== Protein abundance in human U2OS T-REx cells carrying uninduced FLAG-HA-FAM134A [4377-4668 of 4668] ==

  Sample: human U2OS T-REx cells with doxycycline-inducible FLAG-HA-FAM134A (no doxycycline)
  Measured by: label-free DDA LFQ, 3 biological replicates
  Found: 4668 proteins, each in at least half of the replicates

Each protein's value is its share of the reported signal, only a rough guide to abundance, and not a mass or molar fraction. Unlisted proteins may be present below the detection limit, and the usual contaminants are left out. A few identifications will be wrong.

TRIM22 (E3 ubiquitin-protein ligase TRIM22) [Q8IYM9]: 2.9 ppm; UBA52 (Ubiquitin-ribosomal protein eL40 fusion protein) [P62987]: 2.9 ppm, detected in 2 of 3; PDLIM3 (PDZ and LIM domain protein 3) [Q53GG5]: 2.9 ppm; SMPD4 (Sphingomyelin phosphodiesterase 4) [Q9NXE4]: 2.9 ppm; SRR (Serine racemase) [Q9GZT4]: 2.9 ppm; PJA2 (E3 ubiquitin-protein ligase Praja-2) [O43164]: 2.9 ppm; LRCH2 (Leucine-rich repeat and calponin homology domain-containing protein 2) [Q5VUJ6]: 2.9 ppm; CKAP2 (Cytoskeleton-associated protein 2) [Q8WWK9]: 2.9 ppm; CEP85 (Centrosomal protein of 85 kDa) [Q6P2H3]: 2.9 ppm; HEMK2 (Methyltransferase HEMK2) [Q9Y5N5]: 2.8 ppm; SERPINE1 (Plasminogen activator inhibitor 1) [P05121]: 2.8 ppm; DICER1 (Endoribonuclease Dicer) [Q9UPY3]: 2.8 ppm; MICALL2 (MICAL-like protein 2) [Q8IY33]: 2.8 ppm; BORCS5 (BLOC-1-related complex subunit 5) [Q969J3]: 2.8 ppm; MMACHC (Cyanocobalamin reductase / alkylcobalamin dealkylase) [Q9Y4U1]: 2.8 ppm, detected in 2 of 3; SFXN2 (Sideroflexin-2) [Q96NB2]: 2.8 ppm; PMS1 (PMS1 protein homolog 1) [P54277]: 2.8 ppm; PPIL2 (RING-type E3 ubiquitin-protein ligase PPIL2) [Q13356]: 2.8 ppm; WRNIP1 (ATPase WRNIP1) [Q96S55]: 2.8 ppm; POGK (Pogo transposable element with KRAB domain) [Q9P215]: 2.8 ppm; SDE2 (Splicing regulator SDE2) [Q6IQ49]: 2.8 ppm; DCBLD2 (Discoidin, CUB and LCCL domain-containing protein 2) [Q96PD2]: 2.8 ppm; MED8 (Mediator of RNA polymerase II transcription subunit 8) [Q96G25]: 2.8 ppm; KCTD10 (BTB/POZ domain-containing adapter for CUL3-mediated RhoA degradation protein 3) [Q9H3F6]: 2.8 ppm.
HAUS5 (HAUS augmin-like complex subunit 5) [O94927]: 2.8 ppm; IRF2BP1 (Interferon regulatory factor 2-binding protein 1) [Q8IU81]: 2.7 ppm, detected in 2 of 3; ARHGEF28 (Rho guanine nucleotide exchange factor 28) [Q8N1W1]: 2.7 ppm; MED27 (Mediator of RNA polymerase II transcription subunit 27) [Q6P2C8]: 2.7 ppm; NDUFA12 (NADH dehydrogenase [ubiquinone] 1 alpha subcomplex subunit 12) [Q9UI09]: 2.7 ppm; SELENOO (Protein adenylyltransferase SelO, mitochondrial) [Q9BVL4]: 2.7 ppm; ACAP2 (Arf-GAP with coiled-coil, ANK repeat and PH domain-containing protein 2) [Q15057]: 2.7 ppm; CMTR2 (Cap-specific mRNA (nucleoside-2'-O-)-methyltransferase 2) [Q8IYT2]: 2.7 ppm, detected in 2 of 3; RAB2B (Ras-related protein Rab-2B) [Q8WUD1]: 2.7 ppm; PALD1 (Paladin) [Q9ULE6]: 2.7 ppm; TARS3 (Threonine--tRNA ligase 2, cytoplasmic) [A2RTX5]: 2.7 ppm; DNA2 (DNA replication ATP-dependent helicase/nuclease DNA2) [P51530]: 2.7 ppm; TTK (Dual specificity protein kinase TTK) [P33981]: 2.7 ppm; TRMT2A (tRNA (uracil-5-)-methyltransferase homolog A) [Q8IZ69]: 2.7 ppm; FADS3 (Fatty acid desaturase 3) [Q9Y5Q0]: 2.7 ppm; VANGL1 (Vang-like protein 1) [Q8TAA9]: 2.7 ppm; COG3 (Conserved oligomeric Golgi complex subunit 3) [Q96JB2]: 2.7 ppm; TRMT10A (tRNA methyltransferase 10 homolog A) [Q8TBZ6]: 2.7 ppm; RNF216 (E3 ubiquitin-protein ligase RNF216) [Q9NWF9]: 2.7 ppm; COG8 (Conserved oligomeric Golgi complex subunit 8) [Q96MW5]: 2.7 ppm; RELCH (RAB11-binding protein RELCH) [Q9P260]: 2.7 ppm, detected in 2 of 3; HPCAL1/HPCA (Hippocalcin-like protein 1) [P37235]: 2.7 ppm; TOR4A (Torsin-4A) [Q9NXH8]: 2.6 ppm; MCL1 (Induced myeloid leukemia cell differentiation protein Mcl-1) [Q07820]: 2.6 ppm.
CCNK (Cyclin-K) [O75909]: 2.6 ppm; TENM3 (Teneurin-3) [Q9P273]: 2.6 ppm, detected in 2 of 3; PTTG2/PTTG1/PTTG3P (Securin-2) [Q9NZH5]: 2.6 ppm; SRSF10 (Serine/arginine-rich splicing factor 10) [O75494]: 2.6 ppm; AKAP8 (A-kinase anchor protein 8) [O43823]: 2.6 ppm; FAM171A1/FAM171A2 (Protein FAM171A1) [Q5VUB5]: 2.6 ppm; XYLB (Xylulose kinase) [O75191]: 2.6 ppm; FAM98C (Protein FAM98C) [Q17RN3]: 2.6 ppm; ARL6 (ADP-ribosylation factor-like protein 6) [Q9H0F7]: 2.6 ppm; MYZAP/POLR2M (Myocardial zonula adherens protein) [P0CAP1]: 2.6 ppm; MED24 (Mediator of RNA polymerase II transcription subunit 24) [O75448]: 2.6 ppm; RBM5 (RNA-binding protein 5) [P52756]: 2.6 ppm; DOCK10 (Dedicator of cytokinesis protein 10) [Q96BY6]: 2.6 ppm; STK24 (Serine/threonine-protein kinase 24) [Q9Y6E0]: 2.6 ppm; TEP1 (Telomerase protein component 1) [Q99973]: 2.6 ppm; ERF (ETS domain-containing transcription factor ERF) [P50548]: 2.6 ppm; ATP6V0C (V-type proton ATPase 16 kDa proteolipid subunit c) [P27449]: 2.5 ppm; NHSL3 (NHS-like protein 3) [Q9P206]: 2.5 ppm; TWSG1 (Twisted gastrulation protein homolog 1) [Q9GZX9]: 2.5 ppm; OGFOD2 (2-oxoglutarate and iron-dependent oxygenase domain-containing protein 2) [Q6N063]: 2.5 ppm; APP (Amyloid-beta precursor protein) [P05067]: 2.5 ppm; TOMM7 (Mitochondrial import receptor subunit TOM7 homolog) [Q9P0U1]: 2.5 ppm; OPCML (Opioid-binding protein/cell adhesion molecule) [Q14982]: 2.5 ppm, detected in 2 of 3; PARVB (Beta-parvin) [Q9HBI1]: 2.5 ppm, detected in 2 of 3.
MICU1 (Calcium uptake protein 1, mitochondrial) [Q9BPX6]: 2.5 ppm; ERCC1 (DNA excision repair protein ERCC-1) [P07992]: 2.5 ppm; NPC1 (NPC intracellular cholesterol transporter 1) [O15118]: 2.5 ppm; KCNN4 (Intermediate conductance calcium-activated potassium channel protein 4) [O15554]: 2.5 ppm; STX17 (Syntaxin-17) [P56962]: 2.4 ppm; ECSIT (Evolutionarily conserved signaling intermediate in Toll pathway, mitochondrial) [Q9BQ95]: 2.4 ppm, detected in 2 of 3; RRP1 (Ribosomal RNA processing protein 1 homolog A) [P56182]: 2.4 ppm; TBC1D2B (TBC1 domain family member 2B) [Q9UPU7]: 2.4 ppm; BLTP3A (Bridge-like lipid transfer protein family member 3A) [Q6BDS2]: 2.4 ppm; TBC1D10B (TBC1 domain family member 10B) [Q4KMP7]: 2.4 ppm; TEX30 (Testis-expressed protein 30) [Q5JUR7]: 2.4 ppm; MSRB3 (Methionine-R-sulfoxide reductase B3) [Q8IXL7]: 2.4 ppm; APPL2 (DCC-interacting protein 13-beta) [Q8NEU8]: 2.4 ppm; SUZ12 (Polycomb protein SUZ12) [Q15022]: 2.4 ppm; MIER1 (Mesoderm induction early response protein 1) [Q8N108]: 2.4 ppm, detected in 2 of 3; TDRKH (Tudor and KH domain-containing protein) [Q9Y2W6]: 2.4 ppm; KIAA0930 (Uncharacterized protein KIAA0930) [Q6ICG6]: 2.3 ppm; SVIP (Small VCP/p97-interacting protein) [Q8NHG7]: 2.3 ppm, detected in 2 of 3; C1orf122 (Uncharacterized protein C1orf122) [Q6ZSJ8]: 2.3 ppm; CPNE2 (Copine-2) [Q96FN4]: 2.3 ppm, detected in 2 of 3; USP1 (Ubiquitin carboxyl-terminal hydrolase 1) [O94782]: 2.3 ppm; BOLA1 (BolA-like protein 1) [Q9Y3E2]: 2.3 ppm; SLC5A3 (Sodium/myo-inositol cotransporter) [P53794]: 2.3 ppm; RPP14 (Ribonuclease P protein subunit p14) [O95059]: 2.3 ppm.
ENOSF1 (Mitochondrial enolase superfamily member 1) [Q7L5Y1]: 2.3 ppm, detected in 2 of 3; MED31 (Mediator of RNA polymerase II transcription subunit 31) [Q9Y3C7]: 2.3 ppm; PTPN14 (Tyrosine-protein phosphatase non-receptor type 14) [Q15678]: 2.3 ppm; PI4KA (Phosphatidylinositol 4-kinase alpha) [P42356]: 2.3 ppm; FAM177A1 (Protein FAM177A1) [Q8N128]: 2.3 ppm; FMC1/LUC7L2 (Protein FMC1 homolog) [Q96HJ9]: 2.3 ppm; ZNF428 (Zinc finger protein 428) [Q96B54]: 2.3 ppm; SNAPC1 (snRNA-activating protein complex subunit 1) [Q16533]: 2.3 ppm; FGF2 (Fibroblast growth factor 2) [P09038]: 2.3 ppm; R3HDM1 (R3H domain-containing protein 1) [Q15032]: 2.3 ppm; ABCC1 (Multidrug resistance-associated protein 1) [P33527]: 2.3 ppm; TSC1 (Hamartin) [Q92574]: 2.3 ppm; ARMC10 (Armadillo repeat-containing protein 10) [Q8N2F6]: 2.2 ppm; NAA30 (N-alpha-acetyltransferase 30) [Q147X3]: 2.2 ppm; ZBTB21 (Zinc finger and BTB domain-containing protein 21) [Q9ULJ3]: 2.2 ppm, detected in 2 of 3; TIPIN (TIMELESS-interacting protein) [Q9BVW5]: 2.2 ppm; NOL3 (Nucleolar protein 3) [O60936]: 2.2 ppm, detected in 2 of 3; GTSE1 (G2 and S phase-expressed protein 1) [Q9NYZ3]: 2.2 ppm; MORC3 (MORC family CW-type zinc finger protein 3) [Q14149]: 2.2 ppm; NOC4L (Nucleolar complex protein 4 homolog) [Q9BVI4]: 2.2 ppm; STOM (Stomatin) [P27105]: 2.2 ppm, detected in 2 of 3; UBIAD1 (UbiA prenyltransferase domain-containing protein 1) [Q9Y5Z9]: 2.2 ppm; POLR1G (DNA-directed RNA polymerase I subunit RPA34) [O15446]: 2.2 ppm, detected in 2 of 3; BCKDHB (2-oxoisovalerate dehydrogenase subunit beta, mitochondrial) [P21953]: 2.2 ppm, detected in 2 of 3.
PPA2 (Inorganic pyrophosphatase 2, mitochondrial) [Q9H2U2]: 2.2 ppm; GNA12 (Guanine nucleotide-binding protein subunit alpha-12) [Q03113]: 2.2 ppm; TANGO6 (Transport and Golgi organization protein 6 homolog) [Q9C0B7]: 2.2 ppm; RHOBTB3 (Rho-related BTB domain-containing protein 3) [O94955]: 2.2 ppm; DUSP9 (Dual specificity protein phosphatase 9) [Q99956]: 2.2 ppm; UTP23 (rRNA-processing protein UTP23 homolog) [Q9BRU9]: 2.2 ppm; TPX2 (Targeting protein for Xklp2) [Q9ULW0]: 2.1 ppm; CCDC85C (Coiled-coil domain-containing protein 85C) [A6NKD9]: 2.1 ppm, detected in 2 of 3; ANAPC2 (Anaphase-promoting complex subunit 2) [Q9UJX6]: 2.1 ppm; PTRH1 (Peptidyl-tRNA hydrolase) [Q86Y79]: 2.1 ppm, detected in 2 of 3; TTL (Tubulin--tyrosine ligase) [Q8NG68]: 2.1 ppm; NHP2 (H/ACA ribonucleoprotein complex subunit 2) [Q9NX24]: 2.1 ppm, detected in 2 of 3; TVP23B/TVP23C (Golgi apparatus membrane protein TVP23 homolog B) [Q9NYZ1]: 2.1 ppm; PPP1R14C (Protein phosphatase 1 regulatory subunit 14C) [Q8TAE6]: 2.1 ppm; CENATAC (Centrosomal AT-AC splicing factor) [Q86UT8]: 2.1 ppm; DTX2 (Probable E3 ubiquitin-protein ligase DTX2) [Q86UW9]: 2.1 ppm; MRM3 (rRNA methyltransferase 3, mitochondrial) [Q9HC36]: 2 ppm, detected in 2 of 3; DNAJB14 (DnaJ homolog subfamily B member 14) [Q8TBM8]: 2 ppm; URGCP (Up-regulator of cell proliferation) [Q8TCY9]: 2 ppm; ULK3 (Serine/threonine-protein kinase ULK3) [Q6PHR2]: 2 ppm; PHKB (Phosphorylase b kinase regulatory subunit beta) [Q93100]: 2 ppm, detected in 2 of 3; STK33 (Serine/threonine-protein kinase 33) [Q9BYT3]: 2 ppm; N4BP1 (NEDD4-binding protein 1) [O75113]: 2 ppm; SHROOM1 (Protein Shroom1) [Q2M3G4]: 2 ppm.
ZMYM1 (Zinc finger MYM-type protein 1) [Q5SVZ6]: 2 ppm; SREK1IP1 (Protein SREK1IP1) [Q8N9Q2]: 2 ppm; CACUL1 (CDK2-associated and cullin domain-containing protein 1) [Q86Y37]: 2 ppm; CD274 (Programmed cell death 1 ligand 1) [Q9NZQ7]: 2 ppm; NDUFAF3 (NADH dehydrogenase [ubiquinone] 1 alpha subcomplex assembly factor 3) [Q9BU61]: 2 ppm, detected in 2 of 3; UNC119 (Protein unc-119 homolog A) [Q13432]: 2 ppm; FASTKD3 (FAST kinase domain-containing protein 3, mitochondrial) [Q14CZ7]: 2 ppm; CNOT4 (CCR4-NOT transcription complex subunit 4) [O95628]: 2 ppm; C2CD4C (C2 calcium-dependent domain-containing protein 4C) [Q8TF44]: 1.9 ppm; RTN1 (Reticulon-1) [Q16799]: 1.9 ppm; DCAKD (Dephospho-CoA kinase domain-containing protein) [Q8WVC6]: 1.9 ppm; MAPKAP1 (Target of rapamycin complex 2 subunit MAPKAP1) [Q9BPZ7]: 1.9 ppm; FLOT2 (Flotillin-2) [Q14254]: 1.9 ppm; CASTOR2/CASTOR1 (Cytosolic arginine sensor for mTORC1 subunit 2) [A6NHX0]: 1.9 ppm; COBLL1 (Cordon-bleu protein-like 1) [Q53SF7]: 1.9 ppm; KIF7 (Kinesin-like protein KIF7) [Q2M1P5]: 1.9 ppm; B4GALT4 (Beta-1,4-galactosyltransferase 4) [O60513]: 1.9 ppm; SRGAP1 (SLIT-ROBO Rho GTPase-activating protein 1) [Q7Z6B7]: 1.9 ppm, detected in 2 of 3; DIDO1 (Death-inducer obliterator 1) [Q9BTC0]: 1.9 ppm; TMEM192 (Transmembrane protein 192) [Q8IY95]: 1.9 ppm, detected in 2 of 3; LRRC8C (Volume-regulated anion channel subunit LRRC8C) [Q8TDW0]: 1.9 ppm; ATRN (Attractin) [O75882]: 1.8 ppm; MXRA7 (Matrix-remodeling-associated protein 7) [P84157]: 1.8 ppm; TCEAL1 (Transcription elongation factor A protein-like 1) [Q15170]: 1.8 ppm.
THAP12 (52 kDa repressor of the inhibitor of the protein kinase) [O43422]: 1.8 ppm; TOPBP1 (DNA topoisomerase 2-binding protein 1) [Q92547]: 1.8 ppm; DNAAF9 (Dynein axonemal assembly factor 9) [Q5TEA3]: 1.8 ppm; PHKG2 (Phosphorylase b kinase gamma catalytic chain, liver/testis isoform) [P15735]: 1.8 ppm, detected in 2 of 3; COQ3 (Ubiquinone biosynthesis O-methyltransferase, mitochondrial) [Q9NZJ6]: 1.8 ppm, detected in 2 of 3; ATM (Serine-protein kinase ATM) [Q13315]: 1.8 ppm; C16orf87 (UPF0547 protein C16orf87) [Q6PH81]: 1.8 ppm, detected in 2 of 3; TRIM37 (E3 ubiquitin-protein ligase TRIM37) [O94972]: 1.8 ppm, detected in 2 of 3; NT5DC3 (5'-nucleotidase domain-containing protein 3) [Q86UY8]: 1.8 ppm, detected in 2 of 3; PRPF18 (Pre-mRNA-splicing factor 18) [Q99633]: 1.8 ppm, detected in 2 of 3; MYEF2 (Myelin expression factor 2) [Q9P2K5]: 1.8 ppm; GATB (Glutamyl-tRNA(Gln) amidotransferase subunit B, mitochondrial) [O75879]: 1.8 ppm, detected in 2 of 3; CYLD (Ubiquitin carboxyl-terminal hydrolase CYLD) [Q9NQC7]: 1.8 ppm, detected in 2 of 3; AGRN (Agrin) [O00468]: 1.8 ppm; SLC25A12 (Electrogenic aspartate/glutamate antiporter SLC25A12, mitochondrial) [O75746]: 1.7 ppm; MTX2 (Metaxin-2) [O75431]: 1.7 ppm, detected in 2 of 3; SMG7 (Nonsense-mediated mRNA decay factor SMG7) [Q92540]: 1.7 ppm; STXBP4 (Syntaxin-binding protein 4) [Q6ZWJ1]: 1.7 ppm; SMARCA5/SMARCA1 (SWI/SNF-related matrix-associated actin-dependent regulator of chromatin subfamily A member 5) [O60264]: 1.7 ppm; ANKRD50 (Ankyrin repeat domain-containing protein 50) [Q9ULJ7]: 1.7 ppm, detected in 2 of 3; PRRC2B (Protein PRRC2B) [Q5JSZ5]: 1.7 ppm; TMEM65 (Transmembrane protein 65) [Q6PI78]: 1.7 ppm, detected in 2 of 3; EXD2 (Exonuclease 3'-5' domain-containing protein 2) [Q9NVH0]: 1.7 ppm; RNF25 (E3 ubiquitin-protein ligase RNF25) [Q96BH1]: 1.7 ppm, detected in 2 of 3.
PNKP (Bifunctional polynucleotide phosphatase/kinase) [Q96T60]: 1.7 ppm; ZC3H7B (Zinc finger CCCH domain-containing protein 7B) [Q9UGR2]: 1.7 ppm; MSH3 (DNA mismatch repair protein Msh3) [P20585]: 1.7 ppm; SKA2 (Spindle and kinetochore-associated protein 2) [Q8WVK7]: 1.7 ppm; CWC22 (Pre-mRNA-splicing factor CWC22 homolog) [Q9HCG8]: 1.7 ppm; THOC2 (THO complex subunit 2) [Q8NI27]: 1.7 ppm; PLCG2 (1-phosphatidylinositol 4,5-bisphosphate phosphodiesterase gamma-2) [P16885]: 1.6 ppm; AFTPH (Aftiphilin) [Q6ULP2]: 1.6 ppm; SESN2 (Sestrin-2) [P58004]: 1.6 ppm; PPP1R21 (Protein phosphatase 1 regulatory subunit 21) [Q6ZMI0]: 1.6 ppm, detected in 2 of 3; POLG (DNA polymerase subunit gamma-1) [P54098]: 1.6 ppm; IFIT1 (Antiviral innate immune response effector IFIT1) [P09914]: 1.6 ppm; DDX50 (ATP-dependent RNA helicase DDX50) [Q9BQ39]: 1.6 ppm; ARHGEF12 (Rho guanine nucleotide exchange factor 12) [Q9NZN5]: 1.6 ppm; SON (Protein SON) [P18583]: 1.6 ppm; HEATR3 (HEAT repeat-containing protein 3) [Q7Z4Q2]: 1.6 ppm; DHRS7B (Dehydrogenase/reductase SDR family member 7B) [Q6IAN0]: 1.6 ppm; DCAF12L1/DCAF12L2 (DDB1- and CUL4-associated factor 12-like protein 1) [Q5VU92]: 1.6 ppm; GAK (Cyclin-G-associated kinase) [O14976]: 1.6 ppm; MIF4GD (MIF4G domain-containing protein) [A9UHW6]: 1.6 ppm, detected in 2 of 3; OXR1 (Oxidation resistance protein 1) [Q8N573]: 1.6 ppm; PANK2 (Pantothenate kinase 2, mitochondrial) [Q9BZ23]: 1.5 ppm; KIFAP3 (Kinesin-associated protein 3) [Q92845]: 1.5 ppm; PBLD (Phenazine biosynthesis-like domain-containing protein) [P30039]: 1.5 ppm.
POMGNT2 (Protein O-linked-mannose beta-1,4-N-acetylglucosaminyltransferase 2) [Q8NAT1]: 1.5 ppm; LIN9 (Protein lin-9 homolog) [Q5TKA1]: 1.5 ppm; LAYN (Layilin) [Q6UX15]: 1.5 ppm, detected in 2 of 3; SRRD (SRR1-like protein) [Q9UH36]: 1.5 ppm; PTPN9 (Tyrosine-protein phosphatase non-receptor type 9) [P43378]: 1.5 ppm; CHAF1B (Chromatin assembly factor 1 subunit B) [Q13112]: 1.5 ppm; TERF2 (Telomeric repeat-binding factor 2) [Q15554]: 1.5 ppm; TBL3 (Transducin beta-like protein 3) [Q12788]: 1.5 ppm; POLR1B (DNA-directed RNA polymerase I subunit RPA2) [Q9H9Y6]: 1.4 ppm; TEX10 (Testis-expressed protein 10) [Q9NXF1]: 1.4 ppm; PARP12 (Protein mono-ADP-ribosyltransferase PARP12) [Q9H0J9]: 1.4 ppm, detected in 2 of 3; TRIML2 (Probable E3 ubiquitin-protein ligase TRIML2) [Q8N7C3]: 1.4 ppm, detected in 2 of 3; SAV1 (Protein salvador homolog 1) [Q9H4B6]: 1.4 ppm; FBXW9 (F-box/WD repeat-containing protein 9) [Q5XUX1]: 1.4 ppm; FNDC3B (Fibronectin type III domain-containing protein 3B) [Q53EP0]: 1.4 ppm, detected in 2 of 3; RAVER2 (Ribonucleoprotein PTB-binding 2) [Q9HCJ3]: 1.4 ppm, detected in 2 of 3; PIAS2/PIAS1 (E3 SUMO-protein ligase PIAS2) [O75928]: 1.4 ppm, detected in 2 of 3; ELOA (Elongin-A) [Q14241]: 1.4 ppm; SPDL1 (Protein Spindly) [Q96EA4]: 1.4 ppm, detected in 2 of 3; INTS12 (Integrator complex subunit 12) [Q96CB8]: 1.3 ppm, detected in 2 of 3; PFKFB3 (6-phosphofructo-2-kinase/fructose-2,6-bisphosphatase 3) [Q16875]: 1.3 ppm, detected in 2 of 3; PDE4DIP (Myomegalin) [Q5VU43]: 1.3 ppm, detected in 2 of 3; RALGAPB (Ral GTPase-activating protein subunit beta) [Q86X10]: 1.3 ppm; TAF6 (Transcription initiation factor TFIID subunit 6) [P49848]: 1.3 ppm, detected in 2 of 3.
BLOC1S1 (Biogenesis of lysosome-related organelles complex 1 subunit 1) [P78537]: 1.3 ppm, detected in 2 of 3; NSMCE1 (Non-structural maintenance of chromosomes element 1 homolog) [Q8WV22]: 1.3 ppm, detected in 2 of 3; MED11 (Mediator of RNA polymerase II transcription subunit 11) [Q9P086]: 1.3 ppm; ADCK5 (Uncharacterized aarF domain-containing protein kinase 5) [Q3MIX3]: 1.3 ppm; CLIC3 (Chloride intracellular channel protein 3) [O95833]: 1.2 ppm; USP46/USP12 (Ubiquitin carboxyl-terminal hydrolase 46) [P62068]: 1.2 ppm; DEPDC7 (DEP domain-containing protein 7) [Q96QD5]: 1.2 ppm, detected in 2 of 3; KIF13B/KIF13A (Kinesin-like protein KIF13B) [Q9NQT8]: 1.2 ppm; ARMH3 (Armadillo-like helical domain-containing protein 3) [Q5T2E6]: 1.2 ppm, detected in 2 of 3; FKBP7 (Peptidyl-prolyl cis-trans isomerase FKBP7) [Q9Y680]: 1.2 ppm; MADD (MAP kinase-activating death domain protein) [Q8WXG6]: 1.2 ppm; GTF2H1 (General transcription factor IIH subunit 1) [P32780]: 1.2 ppm, detected in 2 of 3; RABGEF1 (Rab5 GDP/GTP exchange factor) [Q9UJ41]: 1.1 ppm, detected in 2 of 3; FRA10AC1 (Protein FRA10AC1) [Q70Z53]: 1.1 ppm, detected in 2 of 3; TIMELESS (Protein timeless homolog) [Q9UNS1]: 1.1 ppm, detected in 2 of 3; MET/INSR (Hepatocyte growth factor receptor) [P08581]: 1.1 ppm; TOR2A (Prosalusin) [Q8N2E6]: 1.1 ppm, detected in 2 of 3; ZYG11B (Protein zyg-11 homolog B) [Q9C0D3]: 1.1 ppm; FBXO5 (F-box only protein 5) [Q9UKT4]: 1.1 ppm, detected in 2 of 3; ZNF148 (Zinc finger protein 148) [Q9UQR1]: 1.1 ppm; C7orf25 (UPF0415 protein C7orf25) [Q9BPX7]: 1.1 ppm, detected in 2 of 3; C1orf52 (UPF0690 protein C1orf52) [Q8N6N3]: 1.1 ppm; ZMYM3 (Zinc finger MYM-type protein 3) [Q14202]: 1.1 ppm; PKP4 (Plakophilin-4) [Q99569]: 1.1 ppm.
RELB (Transcription factor RelB) [Q01201]: 1 ppm; LRRC1 (Leucine-rich repeat-containing protein 1) [Q9BTT6]: 1 ppm, detected in 2 of 3; SLC39A10 (Zinc transporter ZIP10) [Q9ULF5]: 1 ppm, detected in 2 of 3; CYB5R4 (Cytochrome b5 reductase 4) [Q7L1T6]: 1 ppm, detected in 2 of 3; ZBTB10 (Zinc finger and BTB domain-containing protein 10) [Q96DT7]: 0.99 ppm, detected in 2 of 3; RBFA (Putative ribosome-binding factor A, mitochondrial) [Q8N0V3]: 0.99 ppm, detected in 2 of 3; SESTD1 (SEC14 domain and spectrin repeat-containing protein 1) [Q86VW0]: 0.99 ppm; NPRL3 (GATOR1 complex protein NPRL3) [Q12980]: 0.99 ppm, detected in 2 of 3; XRCC3 (DNA repair protein XRCC3) [O43542]: 0.98 ppm, detected in 2 of 3; DALRD3 (DALR anticodon-binding domain-containing protein 3) [Q5D0E6]: 0.97 ppm, detected in 2 of 3; IMPACT (Protein IMPACT) [Q9P2X3]: 0.96 ppm; MINDY3 (Ubiquitin carboxyl-terminal hydrolase MINDY-3) [Q9H8M7]: 0.95 ppm; TIMM29 (Mitochondrial import inner membrane translocase subunit Tim29) [Q9BSF4]: 0.95 ppm, detected in 2 of 3; CDAN1 (Codanin-1) [Q8IWY9]: 0.91 ppm; LIPE (Hormone-sensitive lipase) [Q05469]: 0.83 ppm; KBTBD2 (Kelch repeat and BTB domain-containing protein 2) [Q8IY47]: 0.81 ppm, detected in 2 of 3; IFT122 (Intraflagellar transport protein 122 homolog) [Q9HBG6]: 0.78 ppm; LOXL2 (Lysyl oxidase homolog 2) [Q9Y4K0]: 0.78 ppm, detected in 2 of 3; PXMP2 (Peroxisomal membrane protein 2) [Q9NR77]: 0.77 ppm; PDSS1 (All trans-polyprenyl-diphosphate synthase PDSS1) [Q5T2R2]: 0.75 ppm; NCK2 (Cytoplasmic protein NCK2) [O43639]: 0.68 ppm; RAB24 (Ras-related protein Rab-24) [Q969Q5]: 0.66 ppm, detected in 2 of 3; HPS6 (BLOC-2 complex member HPS6) [Q86YV9]: 0.65 ppm, detected in 2 of 3; SPTBN2 (Spectrin beta chain, non-erythrocytic 2) [O15020]: 0.52 ppm.
ACTBL2 (Beta-actin-like protein 2) [Q562R1]: 0.46 ppm; CTIF (CBP80/20-dependent translation initiation factor) [O43310]: 0.45 ppm, detected in 2 of 3; STK11IP (Serine/threonine-protein kinase 11-interacting protein) [Q8N1F8]: 0.42 ppm, detected in 2 of 3; GSE1 (Genetic suppressor element 1) [Q14687]: 0.39 ppm, detected in 2 of 3.